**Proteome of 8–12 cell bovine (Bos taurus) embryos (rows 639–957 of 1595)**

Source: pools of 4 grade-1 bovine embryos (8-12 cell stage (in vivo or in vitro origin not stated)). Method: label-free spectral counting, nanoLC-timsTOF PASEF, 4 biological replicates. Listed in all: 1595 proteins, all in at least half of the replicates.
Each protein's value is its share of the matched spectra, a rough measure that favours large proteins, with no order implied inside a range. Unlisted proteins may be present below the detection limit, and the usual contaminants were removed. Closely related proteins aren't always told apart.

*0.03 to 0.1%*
gene,description
ABCF1,ATP binding cassette subfamily F member 1
ACSL1,Acyl-CoA synthetase long chain family member 1
ACSL6,Acyl-CoA synthetase long chain family member 6
ALDH6A1,"Methylmalonate-semialdehyde/malonate-semialdehyde dehydrogenase [acylating], mitochondrial"
ANP32E,"Acidic (Leucine-rich) nuclear phosphoprotein 32 family, member E"
ARPC3,Actin-related protein 2/3 complex subunit 3
ARPC4,Actin-related protein 2/3 complex subunit 4
ASRGL1,Isoaspartyl peptidase/L-asparaginase
ATP11C,Phospholipid-transporting ATPase
ATP2A2,Calcium-transporting ATPase
ATP5MF,"ATP synthase F(0) complex subunit f, mitochondrial"
B4GALT4,"Beta-1,4-galactosyltransferase 4"
BAG6,BCL2-associated athanogene 6
CAMK2D,Calcium/calmodulin-dependent protein kinase type II subunit delta
CCDC93,Coiled-coil domain-containing protein 93
CD58,CD58 molecule
CDC42,Cell division control protein 42 homolog
CDH3,Cadherin-3
CISD2,CDGSH iron-sulfur domain-containing protein 2
CKAP4,Cytoskeleton associated protein 4
COBLL1,Cobl domain-containing protein
COL2A1,Collagen alpha-1(II) chain
COMMD8,COMM domain containing 8
COPE,Coatomer subunit epsilon
CP,Ceruloplasmin
CYC1,"Cytochrome c1, heme protein, mitochondrial"
DBT,"Lipoamide acyltransferase component of branched-chain alpha-keto acid dehydrogenase complex, mitochondrial"
DHX36,ATP-dependent DNA/RNA helicase DHX36
DNPEP,Aspartyl aminopeptidase
E1B9B3,Bcl-2-like protein 10
EIF2S1,Eukaryotic translation initiation factor 2 subunit 1
EIF2S3,Eukaryotic translation initiation factor 2 subunit 3
FAHD2A/FAHD2B,"Oxaloacetate tautomerase FAHD2A, mitochondrial"
FAM114A1,Protein FAM114A2
GDAP2,Ganglioside-induced differentiation-associated protein 2
HACD3,Very-long-chain (3R)-3-hydroxyacyl-CoA dehydratase 3
HTRA1,Serine protease HTRA1
LAMTOR1,Ragulator complex protein LAMTOR1
LGALS3,Galectin
LIPT2,"Putative lipoyltransferase 2, mitochondrial"
LMAN1,"Lectin, mannose binding 1"
LMNA,Lamin A/C
LRRC47,Leucine rich repeat containing 47
LUM,Lumican
MDH1,"Malate dehydrogenase, cytoplasmic"
ME2,Malic enzyme
MIA3,Transport and Golgi organization protein 1 homolog
MICAL2,[F-actin]-monooxygenase MICAL2
MMAB,Corrinoid adenosyltransferase MMAB
MYO5A,Myosin VA
MZT1,Uncharacterized protein
NAPG,Gamma-soluble NSF attachment protein
NDUFA10,"NADH dehydrogenase [ubiquinone] 1 alpha subcomplex subunit 10, mitochondrial"
NDUFS4,"NADH dehydrogenase [ubiquinone] iron-sulfur protein 4, mitochondrial"
NDUFS7,"NADH dehydrogenase [ubiquinone] iron-sulfur protein 7, mitochondrial"
NPC1,NPC intracellular cholesterol transporter 1
NPEPPS,Aminopeptidase
NUCB1,Nucleobindin-1
OSBPL1A,Oxysterol-binding protein
PDCD5,Programmed cell death protein 5
PPP5C,Serine/threonine-protein phosphatase
PSMA1,Proteasome subunit alpha type-1
PSMB1,Proteasome subunit beta type-1
PSMD5,26S proteasome non-ATPase regulatory subunit 5
PSMD6,26S proteasome non-ATPase regulatory subunit 6
RAB5C,Ras-related protein Rab-5C
RPS25,Small ribosomal subunit protein eS25
RPS3A,Small ribosomal subunit protein eS1
RPS8,Small ribosomal subunit protein eS8
RRBP1,Ribosome binding protein 1
RTRAF,"RNA transcription, translation and transport factor protein"
SDHB,"Succinate dehydrogenase [ubiquinone] iron-sulfur subunit, mitochondrial"
SELENOF,Selenoprotein F
SEPTIN7,Septin-7
SLC25A31,ADP/ATP translocase 4
SPG21,Maspardin
ST13,ST13 Hsp70 interacting protein
STX6,STX6 protein
TMEM126A,Transmembrane protein 126A
TMEM205,Transmembrane protein 205
TNPO1,Transportin-1
TPI1,Triosephosphate isomerase
TRAPPC8,Trafficking protein particle complex 8
TRIM32,Tripartite motif-containing 32
USP5,Ubiquitin carboxyl-terminal hydrolase
ZW10,"ZW10, kinetochore associated, homolog (Drosophila)"

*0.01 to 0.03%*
symbol,protein
A4GALT,"Alpha-1,4-N-acetylglucosaminyltransferase"
ABCB7,ATP binding cassette subfamily B member 7
ACADM,"Medium-chain specific acyl-CoA dehydrogenase, mitochondrial"
ACADS,"Short-chain-specific acyl-CoA dehydrogenase, mitochondrial"
ACSL4,Acyl-CoA synthetase long chain family member 4
ACTA1/ACTC1,"Actin, alpha skeletal muscle"
ACTA2/ACTA1/ACTC1/…,"Actin, aortic smooth muscle"
ACTR10,Actin-related protein 10
ACTR1B,Beta-centractin
ALDH18A1,Delta-1-pyrroline-5-carboxylate synthase
ALDH3A2,Aldehyde dehydrogenase 3 family member A2
ANO10,Anoctamin
API5,Apoptosis inhibitor 5
ARHGDIA,Rho GDP-dissociation inhibitor 1
ARHGEF7,Rho guanine nucleotide exchange factor 7
ARMC1,Armadillo repeat-containing protein 1
ARPC2,Actin-related protein 2/3 complex subunit 2
ARPC5L,Actin-related protein 2/3 complex subunit 5-like protein
ATL2,Atlastin GTPase 2
ATP5F1D,"ATP synthase F(1) complex subunit delta, mitochondrial"
ATP5MK,"ATP synthase F(0) complex subunit k, mitochondrial"
ATP6V0D1,V-type proton ATPase subunit d 1
ATP6V1A,V-type proton ATPase catalytic subunit A
ATP6V1B2,"V-type proton ATPase subunit B, brain isoform"
ATP6V1C1,V-type proton ATPase subunit C 1
ATP8A1,Probable phospholipid-transporting ATPase IA
BET1,Bet1 golgi vesicular membrane trafficking protein
BLMH,Bleomycin hydrolase
BMP15,Bone morphogenetic protein 15
BNIP1,BCL2 interacting protein 1
BSG,Basigin
C10H15orf48,Chromosome 10 C15orf48 homolog
CAND2,TIP120 domain-containing protein
CARHSP1,"Calcium regulated heat stable protein 1, 24kDa"
CCDC134,Coiled-coil domain containing 134
CDK1,Cyclin-dependent kinase 1
CHID1,Chitinase domain-containing protein 1
CHMP5,Charged multivesicular body protein 5
CIT,Citron Rho-interacting kinase
CLIC1,Chloride intracellular channel protein 1
CNPY2,Canopy 2 homolog (Zebrafish)
COMMD4,COMM domain-containing protein 4
COMMD9,COMM domain-containing protein 9
COPS5,COP9 signalosome subunit 5
COQ3,"Ubiquinone biosynthesis O-methyltransferase, mitochondrial"
COX5B,"Cytochrome c oxidase subunit 5B, mitochondrial"
COX7A1,"Cytochrome c oxidase subunit 7A1, mitochondrial"
CROT,Peroxisomal carnitine O-octanoyltransferase
CSE1L,Exportin-2
CSNK2A2,Casein kinase II subunit alpha'
CSNK2B,Casein kinase II subunit beta
CYFIP1,Cytoplasmic FMR1-interacting protein
DAD1,Dolichyl-diphosphooligosaccharide--protein glycosyltransferase subunit DAD1
DCTN4,Dynactin subunit 4
DHRS4,Dehydrogenase/reductase SDR family member 4
DNAJB6,DnaJ homolog subfamily B member 6
DNAJC7,DnaJ heat shock protein family (Hsp40) member C7
DSP,Desmoplakin
DTD1,D-aminoacyl-tRNA deacylase 1
E1BEG2,Heterogeneous nuclear ribonucleoprotein A3
EDC4,Enhancer of mRNA-decapping protein 4
EIF1AX,Eukaryotic translation initiation factor 4C
EIF3A,Eukaryotic translation initiation factor 3 subunit A
EIF3C,Eukaryotic translation initiation factor 3 subunit C
EIF3I,Eukaryotic translation initiation factor 3 subunit I
EIF4G2,Eukaryotic translation initiation factor 4 gamma 2
EPB41L5,Band 4.1-like protein 5
EPS15L1,Epidermal growth factor receptor pathway substrate 15 like 1
ERLEC1,Endoplasmic reticulum lectin 1
F1MH40,Ig-like domain-containing protein
FABP3,"Fatty acid-binding protein, heart"
FBXW11,F-box and WD repeat domain containing 11
FKBP8,Peptidylprolyl isomerase
FUCA1,Tissue alpha-L-fucosidase
FUNDC2,FUN14 domain-containing protein 2
G3BP1,Ras GTPase-activating protein-binding protein 1
GDAP1,Ganglioside-induced differentiation-associated protein 1
GDF9,Growth/differentiation factor 9
GDI2,Rab GDP dissociation inhibitor beta
GNA13,G protein subunit alpha 13
GOSR1,Golgi SNAP receptor complex member 1
GOSR2,Uncharacterized protein
GOT1,"Aspartate aminotransferase, cytoplasmic"
GPM6B,Glycoprotein M6B
GPX4,Phospholipid hydroperoxide glutathione peroxidase
HAPLN3,HAPLN3 protein
HINT2,Adenosine 5'-monophosphoramidase HINT2
HIP1,Huntingtin interacting protein 1
HNRNPD,Heterogeneous nuclear ribonucleoprotein D
HNRNPH3,Heterogeneous nuclear ribonucleoprotein H3
IDH3B,"Isocitrate dehydrogenase [NAD] subunit beta, mitochondrial"
IDH3G,"Isocitrate dehydrogenase [NAD] subunit gamma, mitochondrial"
ITGAV,Integrin alpha-V
JUP,Junction plakoglobin
KIF20A,Kinesin-like protein KIF20A
KIF2C,Kinesin-like protein
KIF4A,Kinesin motor domain-containing protein
KNG2,Kininogen-2
KRT18,Keratin 18
LETM1,Mitochondrial proton/calcium exchanger protein
LLGL2,LLGL scribble cell polarity complex component 2
LOC100848555,GAGE domain-containing protein
LSM2,U6 snRNA-associated Sm-like protein LSm2
MAN2B1,Lysosomal alpha-mannosidase
MAPRE1,Microtubule-associated protein RP/EB family member 1
MCAT,Malonyl-CoA-acyl carrier protein transacylase
MFN2,Mitofusin 2
MIX23,Protein MIX23
MMAA,MMAA protein
MMUT,"Methylmalonyl-CoA mutase, mitochondrial"
MTCH1,MTCH1 protein
MYDGF,Myeloid-derived growth factor
NAXE,NAD(P)H-hydrate epimerase
NDUFA5,NADH dehydrogenase [ubiquinone] 1 alpha subcomplex subunit 5
NDUFS6,"NADH dehydrogenase [ubiquinone] iron-sulfur protein 6, mitochondrial"
NDUFV1,"NADH dehydrogenase [ubiquinone] flavoprotein 1, mitochondrial"
NDUFV2,"NADH dehydrogenase [ubiquinone] flavoprotein 2, mitochondrial"
NGLY1,N-glycanase 1
NIPSNAP1,Nipsnap homolog 1
NIT2,Omega-amidase NIT2
NUP133,Nucleoporin 133
NUP93,Nuclear pore complex protein Nup93
PA2G4,Proliferation-associated 2G4
PAPSS2,3'-phosphoadenosine-5'-phosphosulfate synthase
PARP12,Uncharacterized protein
PATJ,PATJ crumbs cell polarity complex component
PC,"Pyruvate carboxylase, mitochondrial"
PCBP1,Poly(rC)-binding protein 1
PCCA,Propanoyl-CoA:carbon dioxide ligase subunit alpha
PDCD6,Programmed cell death 6
PDXDC1,Pyridoxal-dependent decarboxylase domain-containing protein 1
PFDN1,Prefoldin subunit 1
PFDN2,Prefoldin subunit 2
PFDN5,Prefoldin subunit 5
PFDN6,Prefoldin subunit 6
PGRMC2,Progesterone receptor membrane component 2
PI4K2A,Phosphatidylinositol 4-kinase type 2
PLIN3,Perilipin
PRKAR1A,cAMP-dependent protein kinase type I-alpha regulatory subunit
PRMT5,Protein arginine N-methyltransferase 5
PSAP,Prosaposin
PSEN1,Presenilin-1
PSMA3,Proteasome subunit alpha type-3
PSMA6,Proteasome subunit alpha type-6
PSMB2,Proteasome subunit beta type-2
PSMD13,26S proteasome non-ATPase regulatory subunit 13
PTGES2,Prostaglandin E synthase 2
QARS1,Glutamine--tRNA ligase
RAB2B,"RAB2B, member RAS oncogene family"
RAB32,"RAB32, member RAS oncogene family"
RAB35,RAB35 protein
RACK1,Small ribosomal subunit protein RACK1
RAD50,RAD50 double strand break repair protein
RALA,Small monomeric GTPase
RAN,GTP-binding nuclear protein Ran
RDH11,Retinol dehydrogenase 11
RETREG3,Reticulophagy regulator family member 3
RIDA,2-iminobutanoate/2-iminopropanoate deaminase
RPL10A,Large ribosomal subunit protein uL1
RPL12,Large ribosomal subunit protein uL11
RPL13,Large ribosomal subunit protein eL13
RPL19,Large ribosomal subunit protein eL19
RPL26,Large ribosomal subunit protein uL24
RPL3,Large ribosomal subunit protein uL3
RPL31,Large ribosomal subunit protein eL31
RPL7A,Large ribosomal subunit protein eL8
RPS19,Small ribosomal subunit protein eS19
RPS2,Small ribosomal subunit protein uS5
RPS21,Small ribosomal subunit protein eS21
RPS28,Small ribosomal subunit protein eS28
RPS7,Small ribosomal subunit protein eS7
RTN4,Reticulon
SDHA,"Succinate dehydrogenase [ubiquinone] flavoprotein subunit, mitochondrial"
SEC13,Protein SEC13 homolog
SEC63,"SEC63 homolog, protein translocation regulator"
SELENBP1,Methanethiol oxidase
SEPTIN11,Septin-11
SERINC1,Serine incorporator 1
SERPING1,Serpin family G member 1
SH3BP1,SH3 domain binding protein 1
SHFL,Shiftless antiviral inhibitor of ribosomal frameshifting protein homolog
SKA1,Spindle and kinetochore-associated protein 1
SLC16A1,Monocarboxylate transporter 1
SLC1A5,Neutral amino acid transporter B(0)
SLC25A10,Uncharacterized protein
SLC25A20,"Solute carrier family 25 (Carnitine/acylcarnitine translocase), member 20"
SLK,Non-specific serine/threonine protein kinase
SMC2,Structural maintenance of chromosomes protein
ST3GAL4,"ST3 beta-galactoside alpha-2,3-sialyltransferase 4"
STT3B,Dolichyl-diphosphooligosaccharide--protein glycotransferase
STX16,t-SNARE coiled-coil homology domain-containing protein
STX17,Syntaxin-17
SUCLA2,"Succinate--CoA ligase [ADP-forming] subunit beta, mitochondrial"
SUCLG1,"Succinate--CoA ligase [ADP/GDP-forming] subunit alpha, mitochondrial"
SUMO2,Small ubiquitin-related modifier 2
SYNJ2BP,Synaptojanin-2-binding protein
TCL1A,TCL1 family AKT coactivator A
TCL1B,TCL1 family AKT coactivator B
TFAM,"Transcription factor A, mitochondrial"
TIMM21,Mitochondrial import inner membrane translocase subunit Tim21
TMED3,Transmembrane p24 trafficking protein 3
TMED4,Transmembrane p24 trafficking protein 4
TMED7,TMED7 protein
TMEM106A,Transmembrane protein 106A
TMEM168,Transmembrane protein 168
TMPO,Thymopoietin
TOM1,Target of myb1 membrane trafficking protein
TOMM22,Mitochondrial import receptor subunit TOM22 homolog
TOMM34,Translocase of outer mitochondrial membrane 34
TOMM40,Mitochondrial import receptor subunit TOM40 homolog
TPP2,Tripeptidyl-peptidase 2
TSC2,TSC complex subunit 2
TSG101,TSG101 protein
TSTD1,Thiosulfate sulfurtransferase like domain containing 1
TUBB3,Tubulin beta-3 chain
TXNDC12,Thioredoxin domain-containing protein 12
TXNRD2,"Thioredoxin reductase 2, mitochondrial"
UBE2D2,Ubiquitin-conjugating enzyme E2 D2
UBFD1,Ubiquitin family domain containing 1
UGGT1,UDP-glucose glycoprotein glucosyltransferase 1
UQCRFS1,"Cytochrome b-c1 complex subunit Rieske, mitochondrial"
USE1,USE1-like protein
USP7,Ubiquitin carboxyl-terminal hydrolase 7
UXS1,UDP-glucuronate decarboxylase 1
VCPIP1,Ubiquitinyl hydrolase 1
VNN1,Pantetheinase
VPS36,Vacuolar protein-sorting-associated protein 36
WARS2,"Tryptophan--tRNA ligase, mitochondrial"
WASHC1,WASH complex subunit 1
WASHC5,WASH complex subunit 5
YBX1,Y-box-binding protein 1
YWHAH,14-3-3 protein eta
ZDHHC13,Palmitoyltransferase